# Vibrio cholerae purL, Phosphoribosylformylglycinamidine synthase

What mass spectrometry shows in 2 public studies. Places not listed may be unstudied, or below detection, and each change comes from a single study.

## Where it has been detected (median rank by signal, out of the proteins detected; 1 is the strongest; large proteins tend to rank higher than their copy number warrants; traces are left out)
cultured cells	no. 190 of 2200 (1 study)

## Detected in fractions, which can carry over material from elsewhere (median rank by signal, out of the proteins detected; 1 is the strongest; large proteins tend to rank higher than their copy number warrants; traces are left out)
cultured cells, membranes	no. 350 of 1700 (1 study)

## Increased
luxO and hapR double knockout vs luxO knockout — Vibrio cholerae cells — 1.4-fold (n=4)

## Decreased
rpoN knockout vs wild type — Vibrio cholerae cells — 1.8-fold (n=4)
luxO knockout vs wild type — Vibrio cholerae cells — 1.5-fold (n=4)